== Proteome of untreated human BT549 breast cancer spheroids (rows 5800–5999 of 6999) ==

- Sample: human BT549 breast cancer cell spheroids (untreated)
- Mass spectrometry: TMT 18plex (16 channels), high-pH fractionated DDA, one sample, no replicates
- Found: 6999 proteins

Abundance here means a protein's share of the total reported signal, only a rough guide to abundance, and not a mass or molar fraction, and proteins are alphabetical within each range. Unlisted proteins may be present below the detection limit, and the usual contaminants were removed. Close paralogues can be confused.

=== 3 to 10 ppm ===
- ALDH1L2, Mitochondrial 10-formyltetrahydrofolate dehydrogenase
- ALG12, Dol-P-Man:Man(7)GlcNAc(2)-PP-Dol alpha-1,6-mannosyltransferase
- AP3S2, AP-3 complex subunit sigma-2
- APBB1, Amyloid beta precursor protein binding family B member 1
- APEX2, DNA-(apurinic or apyrimidinic site) endonuclease 2
- ARID4A, AT-rich interactive domain-containing protein 4A
- ARVCF, Splicing regulator ARVCF
- B4GALT3, Beta-1,4-galactosyltransferase 3
- B4GAT1, Beta-1,4-glucuronyltransferase 1
- BARD1, BRCA1-associated RING domain protein 1
- BRD1, Bromodomain-containing protein 1
- BSPRY, B box and SPRY domain-containing protein
- C11orf52, Uncharacterized protein C11orf52
- C2orf49, Ashwin
- C3orf38, Uncharacterized protein C3orf38
- CACTIN, Splicing factor Cactin
- CASZ1, Zinc finger protein castor homolog 1
- CBX2, Chromobox protein homolog 2
- CCDC117, Coiled-coil domain-containing protein 117
- CCDC186, Coiled-coil domain-containing protein 186
- CCDC71L, Coiled-coil domain-containing protein 71L
- CCNH, Cyclin-H
- CCNL2, Cyclin-L2
- CEP135, Centrosomal protein of 135 kDa
- CEP41, Centrosomal protein of 41 kDa
- CHML, Rab proteins geranylgeranyltransferase component A 2
- CHN1, N-chimaerin
- CHPF, Chondroitin sulfate synthase 2
- CNOT4, CCR4-NOT transcription complex subunit 4
- COBLL1, Cordon-bleu protein-like 1
- COP1, E3 ubiquitin-protein ligase COP1
- CPE, Carboxypeptidase E
- CPTP, Ceramide-1-phosphate transfer protein
- CROT, Peroxisomal carnitine O-octanoyltransferase
- CRYAB, Alpha-crystallin B chain
- CRYBG3, Very large A-kinase anchor protein
- CYTH1, Cytohesin-1
- D2HGDH, D-2-hydroxyglutarate dehydrogenase, mitochondrial
- DCAF5, DDB1- and CUL4-associated factor 5
- DCP1B, mRNA-decapping enzyme 1B
- DCUN1D3, DCN1-like protein 3
- DENND1A, DENN domain-containing protein 1A
- DLG3, Disks large homolog 3
- DMD, Dystrophin
- DOCK4, Dedicator of cytokinesis protein 4
- DYRK1A, Dual specificity tyrosine-phosphorylation-regulated kinase 1A
- EIF4EBP1, Eukaryotic translation initiation factor 4E-binding protein 1
- ENGASE, Cytosolic endo-beta-N-acetylglucosaminidase
- ENTPD6, Ectonucleoside triphosphate diphosphohydrolase 6
- ERCC5, DNA excision repair protein ERCC-5
- ESCO2, N-acetyltransferase ESCO2
- EXOG, Nuclease EXOG, mitochondrial
- FBH1, F-box DNA helicase 1
- FCF1, rRNA-processing protein FCF1 homolog
- FEZ2, Fasciculation and elongation protein zeta-2
- FRMD4A, FERM domain-containing protein 4A
- GEMIN8, Gem-associated protein 8
- GMPR, GMP reductase 1
- GPAT3, Glycerol-3-phosphate acyltransferase 3
- GRB10, Growth factor receptor-bound protein 10
- HGSNAT, Heparan-alpha-glucosaminide N-acetyltransferase
- HJURP, Holliday junction recognition protein
- HYPK, Huntingtin-interacting protein K
- IBA57, Iron-sulfur cluster assembly factor IBA57, mitochondrial
- IFT22, Intraflagellar transport protein 22 homolog
- IFT70B, Intraflagellar transport protein 70B
- IGFBP4, Insulin-like growth factor-binding protein 4
- IMP3, U3 small nucleolar ribonucleoprotein protein IMP3
- IMPDH1, Inosine-5'-monophosphate dehydrogenase 1
- INO80, Chromatin-remodeling ATPase INO80
- INO80C, INO80 complex subunit C
- ITSN2, Intersectin-2
- JRK, Jerky protein homolog
- KDM4C, Lysine-specific demethylase 4C
- KHNYN, Protein KHNYN
- KIAA0513, Uncharacterized protein KIAA0513
- KLHL4, Kelch-like protein 4
- KMT2B, Histone-lysine N-methyltransferase 2B
- KRAS, GTPase KRas
- LMBR1, Limb region 1 protein homolog
- LMBRD1, Lysosomal cobalamin transport escort protein LMBD1
- LPIN2, Phosphatidate phosphatase LPIN2
- LRP10, Low-density lipoprotein receptor-related protein 10
- LRRC8D, Volume-regulated anion channel subunit LRRC8D
- MAML1, Mastermind-like protein 1
- MANBAL, Protein MANBAL
- MAPKAP1, Target of rapamycin complex 2 subunit MAPKAP1
- MARF1, Meiosis regulator and mRNA stability factor 1
- MBD1, Methyl-CpG-binding domain protein 1
- ME3, NADP-dependent malic enzyme, mitochondrial
- MEA1, Male-enhanced antigen 1
- MED24, Mediator of RNA polymerase II transcription subunit 24
- METTL17, Ribosome assembly protein METTL17, mitochondrial
- METTL26, Methyltransferase-like 26
- MIB2, E3 ubiquitin-protein ligase MIB2
- MIS12, Protein MIS12 homolog
- MRS2, Magnesium transporter MRS2 homolog, mitochondrial
- MTSS1, Protein MTSS 1
- NAA16, N-alpha-acetyltransferase 16, NatA auxiliary subunit
- NAGPA, N-acetylglucosamine-1-phosphodiester alpha-N-acetylglucosaminidase
- NAPB, Beta-soluble NSF attachment protein
- NCK2, Cytoplasmic protein NCK2
- NCOA6, Nuclear receptor coactivator 6
- NID2, Nidogen-2
- NOL3, Nucleolar protein 3
- NRBF2, Nuclear receptor-binding factor 2
- NUBPL, Iron-sulfur cluster transfer protein NUBPL
- NVL, Nuclear valosin-containing protein-like
- OFD1, Centriole and centriolar satellite protein OFD1
- OGFOD2, 2-oxoglutarate and iron-dependent oxygenase domain-containing protein 2
- ORC1, Origin recognition complex subunit 1
- ORC5, Origin recognition complex subunit 5
- OSBP2, Oxysterol-binding protein 2
- P4HA3, Prolyl 4-hydroxylase subunit alpha-3
- PARP10, Protein mono-ADP-ribosyltransferase PARP10
- PARP2, Poly [ADP-ribose] polymerase 2
- PATJ, InaD-like protein
- PCBP4, Poly(rC)-binding protein 4
- PDE5A, cGMP-specific 3',5'-cyclic phosphodiesterase
- PDZD8, PDZ domain-containing protein 8
- PHACTR1, Phosphatase and actin regulator 1
- PIGO, GPI ethanolamine phosphate transferase 3, catalytic subunit
- PIK3C2B, Phosphatidylinositol 4-phosphate 3-kinase C2 domain-containing subunit beta
- PLCD3, 1-phosphatidylinositol 4,5-bisphosphate phosphodiesterase delta-3
- PLEKHA3, Pleckstrin homology domain-containing family A member 3
- PLXND1, Plexin-D1
- POLE3, DNA polymerase epsilon subunit 3
- POLG, DNA polymerase subunit gamma-1
- PPP1R9A, Neurabin-1
- PRMT6, Protein arginine N-methyltransferase 6
- PRSS8, Prostasin
- PTER, N-acetyltaurine hydrolase
- PTGR3, Prostaglandin reductase 3
- PTK2B, Protein-tyrosine kinase 2-beta
- PTPN13, Tyrosine-protein phosphatase non-receptor type 13
- PTPRS, Receptor-type tyrosine-protein phosphatase S
- PYROXD1, Pyridine nucleotide-disulfide oxidoreductase domain-containing protein 1
- RAB6B, Ras-related protein Rab-6B
- RAC3, Ras-related C3 botulinum toxin substrate 3
- RARA, Retinoic acid receptor alpha
- RASAL1, RasGAP-activating-like protein 1
- REL, Proto-oncogene c-Rel
- RHBDF2, Inactive rhomboid protein 2
- SAAL1, Protein SAAL1
- SCAI, Protein SCAI
- SDHAF4, Succinate dehydrogenase assembly factor 4, mitochondrial
- SEMA4C, Semaphorin-4C
- SIDT2, SID1 transmembrane family member 2
- SIKE1, Suppressor of IKBKE 1
- SLC25A30, Kidney mitochondrial carrier protein 1
- SLC26A11, Sodium-independent sulfate anion transporter
- SLC2A6, Solute carrier family 2, facilitated glucose transporter member 6
- SLC30A6, Zinc transporter 6
- SLC35B1, Solute carrier family 35 member B1
- SLC6A14, Sodium- and chloride-dependent neutral and basic amino acid transporter B(0+)
- SLX9, Ribosome biogenesis protein SLX9 homolog
- SMG5, Nonsense-mediated mRNA decay factor SMG5
- SMYD2, N-lysine methyltransferase SMYD2
- SNX21, Sorting nexin-21
- SP1, Transcription factor Sp1
- SPATA2L, Spermatogenesis-associated protein 2-like protein
- SSBP4, Single-stranded DNA-binding protein 4
- ST3GAL1, CMP-N-acetylneuraminate-beta-galactosamide-alpha-2,3-sialyltransferase 1
- STK39, STE20/SPS1-related proline-alanine-rich protein kinase
- STX10, Syntaxin-10
- SUCO, SUN domain-containing ossification factor
- SZT2, KICSTOR complex protein SZT2
- TAPT1, Transmembrane anterior posterior transformation protein 1 homolog
- TBPL2, TATA box-binding protein-like 2
- TENT4B, Terminal nucleotidyltransferase 4B
- TEX2, Testis-expressed protein 2
- TLCD3A, TLC domain-containing protein 3A
- TMEM38B, Trimeric intracellular cation channel type B
- TNFRSF21, Tumor necrosis factor receptor superfamily member 21
- TNK1, Non-receptor tyrosine-protein kinase TNK1
- TPCN1, Two pore channel protein 1
- TRAM2, Translocating chain-associated membrane protein 2
- TRAPPC2B, Trafficking protein particle complex subunit 2B
- TRIM11, E3 ubiquitin-protein ligase TRIM11
- TRMT11, tRNA (guanine(10)-N(2))-methyltransferase TRMT11
- TRMT61B, tRNA (adenine(58)-N(1))-methyltransferase, mitochondrial
- TTC7A, Tetratricopeptide repeat protein 7A
- TXNDC11, Thioredoxin domain-containing protein 11
- TXNL4B, Thioredoxin-like protein 4B
- UBE2E2, Ubiquitin-conjugating enzyme E2 E2
- ULK1, Serine/threonine-protein kinase ULK1
- UNC119, Protein unc-119 homolog A
- USP1, Ubiquitin carboxyl-terminal hydrolase 1
- VEZF1, Vascular endothelial zinc finger 1
- VPS13B, Intermembrane lipid transfer protein VPS13B
- WEE1, Wee1-like protein kinase
- WWP1, NEDD4-like E3 ubiquitin-protein ligase WWP1
- XIRP2, Xin actin-binding repeat-containing protein 2
- YEATS4, YEATS domain-containing protein 4
- ZBTB38, Zinc finger and BTB domain-containing protein 38
- ZNF385A, Zinc finger protein 385A
- ZNF45, Zinc finger protein 45
- ZNF532, Zinc finger protein 532
- ZNF800, Zinc finger protein 800
- ZNF813, Zinc finger protein 813